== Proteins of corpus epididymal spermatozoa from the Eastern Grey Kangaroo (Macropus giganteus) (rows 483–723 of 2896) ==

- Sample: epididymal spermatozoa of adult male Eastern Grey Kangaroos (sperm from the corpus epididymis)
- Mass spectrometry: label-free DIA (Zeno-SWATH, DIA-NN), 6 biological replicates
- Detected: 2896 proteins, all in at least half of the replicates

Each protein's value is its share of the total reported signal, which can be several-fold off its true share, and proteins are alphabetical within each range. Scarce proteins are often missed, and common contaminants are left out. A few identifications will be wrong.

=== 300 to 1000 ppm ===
- A0A4X2KG59 – Annexin A2 from Vombatus ursinus
- A0A4X2L1B2 – Large ribosomal subunit protein P2 from Vombatus ursinus
- A0A4X2LEP0 – ATP synthase F(0) complex subunit e, mitochondrial from Vombatus ursinus
- ACSM3 – medium-chain acyl-CoA ligase from Phascolarctos cinereus
- AIFM1 – Apoptosis-inducing factor 1, mitochondrial from Vombatus ursinus
- AK2 – Adenylate kinase 2, mitochondrial from Phascolarctos cinereus
- ANXA5 – Annexin from Phascolarctos cinereus
- ARHGDIA – Rho GDP-dissociation inhibitor 1 from Vombatus ursinus
- ATP2A2 – Calcium-transporting ATPase from Vombatus ursinus
- ATP5MK – ATP synthase membrane subunit DAPIT from Vombatus ursinus
- ATP6V1B2 – Vacuolar proton pump subunit B from Vombatus ursinus
- BDH1 – D-beta-hydroxybutyrate dehydrogenase, mitochondrial from Vombatus ursinus
- DNAH3 – Dynein axonemal heavy chain 3 from Phascolarctos cinereus
- DNALI1 – Axonemal dynein light intermediate polypeptide 1 from Phascolarctos cinereus
- DYNC1H1 – Cytoplasmic dynein 1 heavy chain 1 from Vombatus ursinus
- EFHC2 – EF-hand domain-containing family member C2 from Vombatus ursinus
- EIF2S1 – Eukaryotic translation initiation factor 2 subunit 1 from Vombatus ursinus
- EIF4A2 – RNA helicase from Vombatus ursinus
- ERGIC1 – Endoplasmic reticulum-Golgi intermediate compartment protein from Vombatus ursinus
- ERP29 – Endoplasmic reticulum resident protein 29 from Vombatus ursinus
- FAM166A – Protein FAM166A isoform X2 from Phascolarctos cinereus
- FAM3A – Protein FAM3A isoform X8 from Phascolarctos cinereus
- FIS1 – Mitochondrial fission 1 protein from Vombatus ursinus
- GANAB – Neutral alpha-glucosidase AB from Phascolarctos cinereus
- GDPD1 – Glycerophosphodiester phosphodiesterase domain containing 1 from Vombatus ursinus
- GNB2 – G protein subunit beta 2 from Vombatus ursinus
- GPX4 – Glutathione peroxidase from Vombatus ursinus
- HNRNPA2B1 – Heterogeneous nuclear ribonucleoproteins A2/B1 from Phascolarctos cinereus
- HSD17B12 – Very-long-chain 3-oxoacyl-CoA reductase from Vombatus ursinus
- HUWE1 – HECT, UBA and WWE domain containing E3 ubiquitin protein ligase 1 from Vombatus ursinus
- IMMT – MICOS complex subunit MIC60 from Vombatus ursinus
- IPO5 – Importin-5 from Phascolarctos cinereus
- KIAA2013 – KIAA2013 from Vombatus ursinus
- KRT8 – Keratin, type II cytoskeletal 8 from Phascolarctos cinereus
- LOC110193384 – Cilia- and flagella-associated protein 97 from Phascolarctos cinereus
- LOC110210385 – Dipeptidase from Phascolarctos cinereus
- LOC110223057 – S-(hydroxymethyl)glutathione dehydrogenase from Phascolarctos cinereus
- LOC114049903 – Isoleucine--tRNA ligase, mitochondrial from Vombatus ursinus
- MAT2A – S-adenosylmethionine synthase from Vombatus ursinus
- MPC1L – Mitochondrial pyruvate carrier from Phascolarctos cinereus
- MSN – Moesin from Phascolarctos cinereus
- NDUFA9 – NADH dehydrogenase [ubiquinone] 1 alpha subcomplex subunit 9, mitochondrial from Vombatus ursinus
- NDUFB7 – NADH dehydrogenase [ubiquinone] 1 beta subcomplex subunit 7 from Phascolarctos cinereus
- NDUFS4 – NADH dehydrogenase [ubiquinone] iron-sulfur protein 4, mitochondrial from Vombatus ursinus
- NDUFS7 – NADH dehydrogenase [ubiquinone] iron-sulfur protein 7, mitochondrial from Vombatus ursinus
- NHERF1 – Na(+)/H(+) exchange regulatory cofactor NHE-RF from Vombatus ursinus
- NPEPL1 – Aminopeptidase like 1 from Vombatus ursinus
- NUCB2 – Nucleobindin 2 from Vombatus ursinus
- PACRG – Parkin coregulated gene protein isoform X2 from Phascolarctos cinereus
- PGM1 – Phosphoglucomutase-1 from Phascolarctos cinereus
- RAB7A – Ras-related protein Rab-7a from Vombatus ursinus
- RPL10 – 60S ribosomal protein L10 from Phascolarctos cinereus
- RPL8 – Large ribosomal subunit protein uL2 from Vombatus ursinus
- RPS15 – 40S ribosomal protein S15 from Phascolarctos cinereus
- RPS17 – Small ribosomal subunit protein eS17 from Phascolarctos cinereus
- RPS3A – Small ribosomal subunit protein eS1 from Vombatus ursinus
- SLC25A4 – ADP/ATP translocase from Vombatus ursinus
- SYPL1 – Synaptophysin-like protein 1 isoform X2 from Phascolarctos cinereus
- TMED4 – Transmembrane p24 trafficking protein 4 from Vombatus ursinus
- TMED7 – Transmembrane emp24 domain-containing protein 7 from Vombatus ursinus
- TMED9 – Transmembrane emp24 domain-containing protein 9 isoform X1 from Phascolarctos cinereus
- TOE1 – Target of EGR1 protein 1 from Vombatus ursinus
- TUFM – Elongation factor Tu, mitochondrial from Vombatus ursinus
- UBE2D2 – E2 ubiquitin-conjugating enzyme from Phascolarctos cinereus
- UBE2M – NEDD8-conjugating enzyme UBC12 from Vombatus ursinus
- UCHL3 – Ubiquitin carboxyl-terminal hydrolase from Phascolarctos cinereus
- UQCRQ – Cytochrome b-c1 complex subunit 8 from Vombatus ursinus
- WDR1 – WD repeat-containing protein 1 from Phascolarctos cinereus
- YWHAG – Tyrosine 3-monooxygenase/tryptophan 5-monooxygenase activation protein gamma from Vombatus ursinus

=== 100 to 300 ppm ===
- A0A4X2KDX6 – Centromere protein V from Vombatus ursinus
- A0A4X2L789 – MYC binding protein from Vombatus ursinus
- ACSBG2 – Long-chain-fatty-acid--CoA ligase ACSBG2 from Phascolarctos cinereus
- ACSL3 – long-chain-fatty-acid--CoA ligase from Phascolarctos cinereus
- ACSM5 – medium-chain acyl-CoA ligase from Phascolarctos cinereus
- ACTN4 – Actinin alpha 4 from Vombatus ursinus
- AKAP3 – A-kinase anchoring protein 3 from Vombatus ursinus
- ALDH1L1 – 10-formyltetrahydrofolate dehydrogenase from Vombatus ursinus
- ALDH4A1 – Multifunctional fusion protein from Phascolarctos cinereus
- ANXA4 – Annexin from Vombatus ursinus
- ANXA6 – Annexin from Phascolarctos cinereus
- AP2M1 – AP-2 complex subunit mu from Vombatus ursinus
- ARPC4 – Actin-related protein 2/3 complex subunit 4 from Vombatus ursinus
- ATP5PD – ATP synthase peripheral stalk subunit d, mitochondrial from Vombatus ursinus
- ATP6V1E1 – ATPase H+ transporting V1 subunit E1 from Vombatus ursinus
- C4A – Complement C4-A from Phascolarctos cinereus
- CA5B – Carbonic anhydrase from Vombatus ursinus
- CAPZA2 – F-actin-capping protein subunit alpha from Vombatus ursinus
- CARNMT1 – Carnosine N-methyltransferase from Phascolarctos cinereus
- CCT6B – T-complex protein 1 subunit zeta-2 isoform X1 from Phascolarctos cinereus
- CFAP52 – Cilia- and flagella-associated protein 52 from Phascolarctos cinereus
- CFAP77 – Cilia and flagella associated protein 77 from Vombatus ursinus
- CISD2 – CDGSH iron-sulfur domain-containing protein 2 from Vombatus ursinus
- CLPP – ATP-dependent Clp protease proteolytic subunit from Vombatus ursinus
- CLTA – Clathrin light chain from Phascolarctos cinereus
- CNDP2 – Cytosolic non-specific dipeptidase from Vombatus ursinus
- COII – Cytochrome c oxidase subunit 2 from Vombatus ursinus
- COPA – Coatomer subunit alpha from Phascolarctos cinereus
- CSE1L – Exportin-2 from Vombatus ursinus
- CTNNA1 – Catenin alpha-1 from Phascolarctos cinereus
- CTNNB1 – LOW QUALITY PROTEIN: catenin beta-1 from Phascolarctos cinereus
- CTSB – Cathepsin B from Vombatus ursinus
- CUL2 – Cullin-2 from Vombatus ursinus
- DBT – Dihydrolipoamide acetyltransferase component of pyruvate dehydrogenase complex from Vombatus ursinus
- DDB1 – DNA damage-binding protein 1 from Vombatus ursinus
- DDT – D-dopachrome decarboxylase from Phascolarctos cinereus
- DLAT – Acetyltransferase component of pyruvate dehydrogenase complex from Vombatus ursinus
- DNAH2 – Dynein axonemal heavy chain 2 from Vombatus ursinus
- DPP3 – Dipeptidyl peptidase 3 from Vombatus ursinus
- DYNLRB2 – Dynein light chain roadblock from Vombatus ursinus
- EEF1B2 – Elongation factor 1-beta from Phascolarctos cinereus
- EFCAB5 – LOW QUALITY PROTEIN: EF-hand calcium-binding domain-containing protein 5 from Phascolarctos cinereus
- EIF4A3 – Eukaryotic initiation factor 4A-III from Vombatus ursinus
- ERLIN2 – Erlin from Vombatus ursinus
- ERO1B – ERO1-like protein beta from Phascolarctos cinereus
- ETHE1 – Persulfide dioxygenase ETHE1, mitochondrial from Vombatus ursinus
- EZR – LOW QUALITY PROTEIN: ezrin from Phascolarctos cinereus
- FAM162A – Protein FAM162A from Vombatus ursinus
- FARSB – Phenylalanine--tRNA ligase beta subunit from Phascolarctos cinereus
- FECH – Ferrochelatase from Vombatus ursinus
- FUNDC2 – FUN14 domain-containing protein 2 from Vombatus ursinus
- GLA – Alpha-galactosidase from Vombatus ursinus
- GLOD4 – Glyoxalase domain-containing protein 4 from Vombatus ursinus
- GLUL – Glutamine synthetase from Vombatus ursinus
- GNAI3 – Guanine nucleotide-binding protein G(K) subunit alpha isoform X1 from Phascolarctos cinereus
- GPT – alanine transaminase from Phascolarctos cinereus
- HARS – Histidine--tRNA ligase, cytoplasmic from Phascolarctos cinereus
- HIBCH – 3-hydroxyisobutyryl-CoA hydrolase from Vombatus ursinus
- HK1 – hexokinase from Phascolarctos cinereus
- HM13 – LOW QUALITY PROTEIN: minor histocompatibility antigen H13 from Phascolarctos cinereus
- HNRNPA1 – Heterogeneous nuclear ribonucleoprotein A1 isoform X2 from Phascolarctos cinereus
- HNRNPDL – Heterogeneous nuclear ribonucleoprotein D-like from Phascolarctos cinereus
- HNRNPK – Heterogeneous nuclear ribonucleoprotein K from Phascolarctos cinereus
- HNRNPU – Heterogeneous nuclear ribonucleoprotein U from Phascolarctos cinereus
- HSDL2 – Hydroxysteroid dehydrogenase-like protein 2 from Phascolarctos cinereus
- IARS2 – Isoleucine--tRNA ligase, mitochondrial from Phascolarctos cinereus
- IDH1 – Isocitrate dehydrogenase [NADP] from Vombatus ursinus
- ITM2B – Integral membrane protein 2 from Vombatus ursinus
- IVD – Isovaleryl-CoA dehydrogenase, mitochondrial from Phascolarctos cinereus
- KLHL10 – Kelch-like protein 10 from Phascolarctos cinereus
- KRT18 – Keratin 18 from Vombatus ursinus
- LETM1 – Mitochondrial proton/calcium exchanger protein from Vombatus ursinus
- LOC110199033 – Sodium-coupled neutral amino acid transporter 1-like from Phascolarctos cinereus
- LOC110199627 – phosphopyruvate hydratase from Phascolarctos cinereus
- LOC110202688 – Melanoma-associated antigen F1-like from Phascolarctos cinereus
- LOC110204174 – transketolase from Phascolarctos cinereus
- LOC110205510 – Probable inactive ribonuclease-like protein 12 from Phascolarctos cinereus
- LOC110207990 – Large ribosomal subunit protein uL22 from Phascolarctos cinereus
- LOC110208182 – Lactotransferrin-like from Phascolarctos cinereus
- LOC110208348 – Prostaglandin reductase 2 from Phascolarctos cinereus
- LOC114028859 – Dehydrogenase/reductase 4 from Vombatus ursinus
- LOC114030686 – NADH dehydrogenase [ubiquinone] 1 beta subcomplex subunit 9 from Vombatus ursinus
- LOC114039029 – Serpin family A member 1 from Vombatus ursinus
- LOC114047089 – NADH dehydrogenase [ubiquinone] 1 alpha subcomplex subunit 8 from Vombatus ursinus
- LOC114053410 – Mitochondrial nucleoid factor 1 from Vombatus ursinus
- LPCAT3 – Lysophospholipid acyltransferase 5 from Vombatus ursinus
- MAN2C1 – alpha-mannosidase from Phascolarctos cinereus
- MARCHF5 – E3 ubiquitin-protein ligase MARCHF5 from Vombatus ursinus
- MMUT – Methylmalonyl-CoA mutase, mitochondrial from Vombatus ursinus
- MOGS – Mannosyl-oligosaccharide glucosidase from Phascolarctos cinereus
- MYL9 – Myosin light chain 9 from Vombatus ursinus
- NAPEPLD – N-acyl-phosphatidylethanolamine-hydrolyzing phospholipase D from Phascolarctos cinereus
- NCL – Nucleolin from Phascolarctos cinereus
- NDUFA13 – NADH dehydrogenase [ubiquinone] 1 alpha subcomplex subunit 13 from Phascolarctos cinereus
- NDUFAB1 – Acyl carrier protein from Vombatus ursinus
- NDUFAF2 – NADH:ubiquinone oxidoreductase complex assembly factor 2 from Vombatus ursinus
- NDUFB10 – NADH dehydrogenase [ubiquinone] 1 beta subcomplex subunit 10 from Vombatus ursinus
- NPEPPS – Aminopeptidase from Vombatus ursinus
- NPL – N-acetylneuraminate lyase from Vombatus ursinus
- NSF – Vesicle-fusing ATPase from Vombatus ursinus
- OGDHL – 2-oxoglutarate dehydrogenase-like, mitochondrial from Vombatus ursinus
- PABPC1 – Polyadenylate-binding protein from Phascolarctos cinereus
- PC – Pyruvate carboxylase from Phascolarctos cinereus
- PCBP2 – LOW QUALITY PROTEIN: poly(RC)-binding protein 2 from Phascolarctos cinereus
- PCCA – Propionyl-CoA carboxylase alpha chain, mitochondrial from Vombatus ursinus
- PCCB – Propionyl-CoA carboxylase beta chain, mitochondrial from Phascolarctos cinereus
- PDCD5 – Programmed cell death protein 5 from Phascolarctos cinereus
- PDPR – Pyruvate dehydrogenase phosphatase regulatory subunit, mitochondrial from Vombatus ursinus
- PFKFB1 – 6-phosphofructo-2-kinase/fructose-2, 6-bisphosphatase 1 isoform X1 from Phascolarctos cinereus
- PPEF1 – Serine/threonine-protein phosphatase with EF-hands from Vombatus ursinus
- PPP3R1 – Protein phosphatase 3 regulatory subunit B, alpha from Vombatus ursinus
- PRPF19 – Pre-mRNA-processing factor 19 from Vombatus ursinus
- PSMA3 – Proteasome subunit alpha type from Vombatus ursinus
- PSMA5 – Proteasome subunit alpha type from Vombatus ursinus
- PSMB3 – Proteasome subunit beta from Vombatus ursinus
- PSMB4 – Proteasome subunit beta from Phascolarctos cinereus
- PSMB5 – Proteasome subunit beta from Vombatus ursinus
- PSMC1 – 26S proteasome regulatory subunit 4 from Vombatus ursinus
- PSMD6 – 26S proteasome non-ATPase regulatory subunit 6 from Phascolarctos cinereus
- PSMD8 – 26S proteasome non-ATPase regulatory subunit 8 from Vombatus ursinus
- PTPA – Serine/threonine-protein phosphatase 2A activator from Vombatus ursinus
- PYCR3 – Pyrroline-5-carboxylate reductase from Phascolarctos cinereus
- PYGL – Alpha-1,4 glucan phosphorylase from Phascolarctos cinereus
- RAB2A – Ras-related protein Rab-2A from Phascolarctos cinereus
- RAB6A – RAB6A, member RAS onco family from Vombatus ursinus
- RACK1 – Small ribosomal subunit protein RACK1 from Vombatus ursinus
- RALA – small monomeric GTPase from Vombatus ursinus
- RDX – Radixin from Phascolarctos cinereus
- REEP5 – Receptor expression-enhancing protein from Vombatus ursinus
- RHEB – GTP-binding protein Rheb from Vombatus ursinus
- ROPN1L – Ropporin-1-like protein from Phascolarctos cinereus
- RPL11 – Large ribosomal subunit protein uL5 from Vombatus ursinus
- RPL14 – Large ribosomal subunit protein eL14 from Phascolarctos cinereus
- RPL19 – Ribosomal protein L19 from Vombatus ursinus
- RPL23A – Large ribosomal subunit protein uL23 from Phascolarctos cinereus
- RPL26 – 60S ribosomal protein L26 from Phascolarctos cinereus
- RPL27A – Large ribosomal subunit protein uL15 from Phascolarctos cinereus
- RPL3 – Large ribosomal subunit protein uL3 from Vombatus ursinus
- RPL31 – Large ribosomal subunit protein eL31 from Phascolarctos cinereus
- RPL35A – Large ribosomal subunit protein eL33 from Phascolarctos cinereus
- RPL36 – 60S ribosomal protein L36 from Vombatus ursinus
- RPLP0 – 60S acidic ribosomal protein P0 from Phascolarctos cinereus
- RPS12 – 40S ribosomal protein S12 from Phascolarctos cinereus
- RPS14 – Small ribosomal subunit protein uS11 from Phascolarctos cinereus
- RPS7 – 40S ribosomal protein S7 from Vombatus ursinus
- RTN3 – Reticulon from Vombatus ursinus
- SCARB2 – Scavenger receptor class B member 2 from Vombatus ursinus
- SCP2 – Sterol carrier protein 2 from Vombatus ursinus
- SEC61A1 – SEC61 translocon subunit alpha 1 from Vombatus ursinus
- SEPT12 – Septin-12 isoform X1 from Phascolarctos cinereus
- SFN – Stratifin from Vombatus ursinus
- SFPQ – Splicing factor proline and glutamine rich from Vombatus ursinus
- SLC46A2 – Solute carrier family 46 member 2 from Vombatus ursinus
- SPATC1 – LOW QUALITY PROTEIN: speriolin from Phascolarctos cinereus
- SPR – Sepiapterin reductase from Vombatus ursinus
- SRI – Sorcin from Vombatus ursinus
- STAU1 – Double-stranded RNA-binding protein Staufen homolog 1 from Vombatus ursinus
- STIP1 – Stress-induced-phosphoprotein 1 from Phascolarctos cinereus
- STOM – Erythrocyte band 7 integral membrane protein isoform X1 from Phascolarctos cinereus
- SUB1 – Activated RNA polymerase II transcriptional coactivator p15 from Vombatus ursinus
- SYNGR4 – Synaptogyrin from Vombatus ursinus
- TAGLN2 – Transgelin from Vombatus ursinus
- TEKT3 – Tektin from Phascolarctos cinereus
- TEKT4 – Tektin from Vombatus ursinus
- TMED2 – Transmembrane p24 trafficking protein 2 from Vombatus ursinus
- TMED6 – Transmembrane emp24 domain-containing protein 6 from Phascolarctos cinereus
- TMEM209 – Transmembrane protein 209 from Vombatus ursinus
- TMEM30A – Cell cycle control protein from Phascolarctos cinereus
- TSSK1B – non-specific serine/threonine protein kinase from Vombatus ursinus
- TXNDC5 – Thioredoxin domain-containing protein 5 from Phascolarctos cinereus
- UBE2V2 – Ubiquitin-conjugating enzyme E2 variant 2 from Phascolarctos cinereus
- UQCC1 – Ubiquinol-cytochrome c reductase complex assembly factor 1 from Vombatus ursinus